## Mus musculus Nhlrc1 (E3 ubiquitin-protein ligase NHLRC1)

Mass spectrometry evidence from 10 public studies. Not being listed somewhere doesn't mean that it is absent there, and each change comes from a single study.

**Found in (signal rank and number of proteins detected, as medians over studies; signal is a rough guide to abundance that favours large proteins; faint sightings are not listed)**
- heart left ventricle  no. 2600 of 5100 (1 study)
- gastrocnemius muscle  no. 2400 of 4300 (2 studies, 1800 to 3000)
- stomach  no. 3300 of 7100 (1 study)
- liver  no. 4300 of 6900 (2 studies, 3500 to 5200)

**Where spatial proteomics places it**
- cytoplasm (UniProt gives endoplasmic reticulum and nucleus)  liver

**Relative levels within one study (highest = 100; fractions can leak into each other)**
- skeletal muscle 100, kidney 84, heart 60, stomach 52, down to gonadal adipose tissue 11

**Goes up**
- liver of mice | high-fat diet vs normal chow diet | 1.5× (n=8)

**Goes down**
- biceps femoris muscle of young mice | voluntary wheel running vs sedentary, male mice at ZT4 | 1.7× (n=3)
- heart tissue of mice | heterozygous Chchd10 mutant knock-in vs wild type | 1.5× (n=4)
- NP-40 soluble fraction of left ventricles of 14-17 week old mice | Rbm20 P635L knock-in vs wild type | 1.7× (n=6)
- NP-40 soluble fraction of left ventricles of 14-17 week old mice | Rbm20 R636Q knock-in vs wild type | 2.4× (n=6)
- right ventricle of mice | Pkp2 conditional knockout vs control | 1.7× (n=5)

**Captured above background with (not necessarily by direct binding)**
- pull-downs with avidin beads from mouse liver lysate | RACK2 pull-down vs beads without RACK2, both with 10 uM KIKIC peptide | 2.7× (n=2)